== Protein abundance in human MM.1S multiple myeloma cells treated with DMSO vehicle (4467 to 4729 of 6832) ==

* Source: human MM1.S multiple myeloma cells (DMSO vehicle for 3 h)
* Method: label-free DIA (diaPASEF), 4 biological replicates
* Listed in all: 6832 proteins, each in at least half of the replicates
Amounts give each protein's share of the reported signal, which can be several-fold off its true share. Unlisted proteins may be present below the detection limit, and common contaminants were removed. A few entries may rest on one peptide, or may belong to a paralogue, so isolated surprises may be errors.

rank,symbol,accession,amount (ppm)
4467,CNOT10,Q9H9A5,20
4468,CHMP3,Q9Y3E7,20
4469,CLP1,Q92989,20
4470,MED18,Q9BUE0,20
4471,CRK,P46108,20
4472,MAPK13,O15264,19
4473,DCAF11,Q8TEB1,19
4474,IFI30,P13284,19
4475,CD63,P08962,19
4476,HDAC4,P56524,19
4477,NDUFAF5,Q5TEU4,19
4478,DHRS7B,Q6IAN0,19
4479,RPTOR,Q8N122,19
4480,STRIP1,Q5VSL9,19
4481,CROCC,Q5TZA2,19
4482,TRAPPC6A,O75865,19
4483,HERC4,Q5GLZ8,19
4484,TRMU,O75648,19
4485,ELOVL5,Q9NYP7,19
4486,POLR3K,Q9Y2Y1,19
4487,CXorf38,Q8TB03,19
4488,PHF23,Q9BUL5,19
4489,SYNJ2BP,P57105,19
4490,CTCF,P49711,19
4491,HACL1,Q9UJ83,19
4492,TOR2A,Q5JU69,19
4493,SETD3,Q86TU7,19
4494,MLLT1,Q03111,19
4495,GALNT1,Q10472,19
4496,MTMR12,Q9C0I1,19
4497,MRM2,Q9UI43,19
4498,CUX1,P39880,19
4499,DPH2,Q9BQC3,19
4500,CLU,P10909,19
4501,ST3GAL6,Q9Y274,19
4502,RNF7,Q9UBF6,19
4503,MOB2,Q70IA6,19
4504,FPGS,Q05932,19
4505,VPS37A,Q8NEZ2,19
4506,FARS2,O95363,19
4507,HPSE,Q9Y251,19
4508,AGTPBP1,Q9UPW5,19
4509,SLC38A2,Q96QD8,19
4510,ISG15,P05161,19
4511,TTC7A,Q9ULT0,19
4512,TFCP2,Q12800,19
4513,SRXN1,Q9BYN0,19
4514,DUSP11,O75319,19
4515,PRKCI,P41743,19
4516,KIDINS220,Q9ULH0,19
4517,PINX1,Q96BK5,19
4518,EAF2,Q96CJ1,19
4519,ZBTB7A,O95365,19
4520,MED25,Q71SY5,19
4521,QRSL1,Q9H0R6,19
4522,AKAP13,Q12802,19
4523,LETMD1,Q6P1Q0,19
4524,MAP7,Q14244,19
4525,GPX3,P22352,19
4526,KIF14,Q15058,19
4527,UBL7,Q96S82,19
4528,HMMR,O75330,19
4529,MCOLN1,Q9GZU1,19
4530,WBP4,O75554,19
4531,BCL7C,Q8WUZ0,19
4532,ETNK1,Q9HBU6,19
4533,ACTMAP,Q5BKX5,19
4534,TP53RK,Q96S44,19
4535,GALT,P07902,19
4536,GRAP,Q13588,19
4537,AHCTF1,Q8WYP5,19
4538,TLK1,Q9UKI8,19
4539,SLC16A10,Q8TF71,19
4540,WDR45B,Q5MNZ6,19
4541,KIF21A,Q7Z4S6,19
4542,GPCPD1,Q9NPB8,19
4543,DIS3L2,Q8IYB7,19
4544,PACS1,Q6VY07,19
4545,DHX29,Q7Z478,19
4546,SCAMP1,O15126,19
4547,HIF1AN,Q9NWT6,19
4548,SEPSECS,Q9HD40,19
4549,CHD1,O14646,19
4550,TTI1,O43156,19
4551,TSEN15,Q8WW01,19
4552,NAGPA,Q9UK23,19
4553,HACD2,Q6Y1H2,19
4554,MTERF4,Q7Z6M4,19
4555,ITPR2,Q14571,19
4556,TLE5,Q08117,19
4557,IPO11,Q9UI26,19
4558,STK3,Q13188,19
4559,WARS2,Q9UGM6,19
4560,FCMR,O60667,19
4561,CABLES1,Q8TDN4,19
4562,TTC13,Q8NBP0,19
4563,RSF1,Q96T23,19
4564,BCL2,P10415,19
4565,ARRDC1,Q8N5I2,19
4566,ATP2B4,P23634,19
4567,RBM34,P42696,19
4568,ATAD3B,Q5T9A4,18
4569,VPS35L,Q7Z3J2,18
4570,TSC2,P49815,18
4571,SNX29,Q8TEQ0,18
4572,CIC,Q96RK0,18
4573,KHDC4,Q7Z7F0,18
4574,ZC3H8,Q8N5P1,18
4575,CENPS,Q8N2Z9,18
4576,SPATS2L,Q9NUQ6,18
4577,GPR107,Q5VW38,18
4578,SPG21,Q9NZD8,18
4579,ALKBH7,Q9BT30,18
4580,TMED8,Q6PL24,18
4581,RNF181,Q9P0P0,18
4582,RCOR1,Q9UKL0,18
4583,MYCBP,Q99417,18
4584,BNIP2,Q12982,18
4585,CLIC5,Q9NZA1,18
4586,TLK2,Q86UE8,18
4587,POFUT2,Q9Y2G5,18
4588,SKA1,Q96BD8,18
4589,APTX,Q7Z2E3,18
4590,LTN1,O94822,18
4591,MED10,Q9BTT4,18
4592,PHKG2,P15735,18
4593,ERCC1,P07992,18
4594,DOK1,Q99704,18
4595,KAT7,O95251,18
4596,PHF3,Q92576,18
4597,ZNHIT6,Q9NWK9,18
4598,NTHL1,P78549,18
4599,RAP2C,Q9Y3L5,18
4600,SUV39H1,O43463,18
4601,PUS3,Q9BZE2,18
4602,SLFN11,Q7Z7L1,18
4603,TRAPPC6B,Q86SZ2,18
4604,NDUFA12,Q9UI09,18
4605,CCNH,P51946,18
4606,DCTN5,Q9BTE1,18
4607,ZWILCH,Q9H900,18
4608,ASAP1,Q9ULH1,18
4609,ATP6V0C,P27449,18
4610,SEMA4D,Q92854,18
4611,RAPGEF1,Q13905,18
4612,BLOC1S5,Q8TDH9,18
4613,NADSYN1,Q6IA69,18
4614,MT-CO1,P00395,18
4615,SMC5,Q8IY18,18
4616,FDFT1,P37268,18
4617,TRAPPC2/TRAPPC2B,P0DI81,18
4618,TDG,Q13569,18
4619,LPCAT4,Q643R3,18
4620,PPP2R2D,Q66LE6,18
4621,SSBP2,P81877,18
4622,CHP1,Q99653,18
4623,CEP41,Q9BYV8,18
4624,LRCH4,O75427,18
4625,SOAT1,P35610,18
4626,NUB1,Q9Y5A7,18
4627,CEP131,Q9UPN4,18
4628,CDC42SE2,Q9NRR3,18
4629,ATP7A,Q04656,18
4630,PLCL2,Q9UPR0,18
4631,POM121C,A8CG34,18
4632,NADK,O95544,18
4633,PDPK1,O15530,18
4634,PDZD11,Q5EBL8,18
4635,MLH1,P40692,18
4636,CDKN3,Q16667,18
4637,GCSH,P23434,18
4638,UBE2B,P63146,18
4639,TBCEL,Q5QJ74,18
4640,NEDD1,Q8NHV4,18
4641,MIA2,Q96PC5,18
4642,BPGM,P07738,18
4643,USP24,Q9UPU5,18
4644,FASTKD5,Q7L8L6,18
4645,IQSEC1,Q6DN90,18
4646,IRAK1,P51617,18
4647,DPH1,Q9BZG8,18
4648,STON2,Q8WXE9,18
4649,CDCA5,Q96FF9,18
4650,C19orf47,Q8N9M1,18
4651,PHC2,Q8IXK0,18
4652,CDK5RAP2,Q96SN8,18
4653,ASPH,Q12797,18
4654,LRCH1,Q9Y2L9,18
4655,APP,P05067,18
4656,METTL14,Q9HCE5,18
4657,SLC12A9,Q9BXP2,18
4658,EAF1,Q96JC9,18
4659,CUEDC2,Q9H467,18
4660,ABHD17B,Q5VST6,18
4661,CEP43,O95684,18
4662,MALSU1,Q96EH3,17
4663,CD276,Q5ZPR3,17
4664,WDSUB1,Q8N9V3,17
4665,AKAP17A,Q02040,17
4666,MYOM2,P54296,17
4667,ZNF592,Q92610,17
4668,MKLN1,Q9UL63,17
4669,RIOK1,Q9BRS2,17
4670,ZFYVE16,Q7Z3T8,17
4671,TMSB4X,P62328,17
4672,FTH1,P02794,17
4673,PAPOLG,Q9BWT3,17
4674,NCOA2,Q15596,17
4675,MAF,O75444,17
4676,KDM4B,O94953,17
4677,MYD88,Q99836,17
4678,TXNDC15,Q96J42,17
4679,PLK1,P53350,17
4680,TRIP12,Q14669,17
4681,BET1,O15155,17
4682,CDCA8,Q53HL2,17
4683,MGAT5,Q09328,17
4684,HVCN1,Q96D96,17
4685,EYA3,Q99504,17
4686,ERCC6L,Q2NKX8,17
4687,TAF4,O00268,17
4688,SPAST,Q9UBP0,17
4689,MFSD3,Q96ES6,17
4690,RGS10,O43665,17
4691,CARD19,Q96LW7,17
4692,FAT1,Q14517,17
4693,CIP2A,Q8TCG1,17
4694,MICU2,Q8IYU8,17
4695,LEF1,Q9UJU2,17
4696,PRKAR2B,P31323,17
4697,TFB1M,Q8WVM0,17
4698,TMEM126B,Q8IUX1,17
4699,TTC38,Q5R3I4,17
4700,CCDC174,Q6PII3,17
4701,MRPS21,P82921,17
4702,GTF2E2,P29084,17
4703,CAPN7,Q9Y6W3,17
4704,RFX5,P48382,17
4705,METTL2A,Q96IZ6,17
4706,MAP7D3,Q8IWC1,17
4707,CTDSPL2,Q05D32,17
4708,COX11,Q9Y6N1,17
4709,SLC35F6,Q8N357,17
4710,RIMOC1,A6NDU8,17
4711,NOL12,Q9UGY1,17
4712,METTL13,Q8N6R0,17
4713,UBR1,Q8IWV7,17
4714,NGRN,Q9NPE2,17
4715,FAM118B,Q9BPY3,17
4716,ACOX3,O15254,17
4717,DNAJB2,P25686,17
4718,SLMAP,Q14BN4,17
4719,YES1/SRC,P07947,17
4720,MOCS3,O95396,17
4721,ENDOG,Q14249,17
4722,ANO6,Q4KMQ2,17
4723,EHMT1,Q9H9B1,17
4724,BRMS1,Q9HCU9,17
4725,CEP55,Q53EZ4,17
4726,USP11,P51784,17
4727,STK38,Q15208,17
4728,SLC12A6,Q9UHW9,17
4729,EXD2,Q9NVH0,17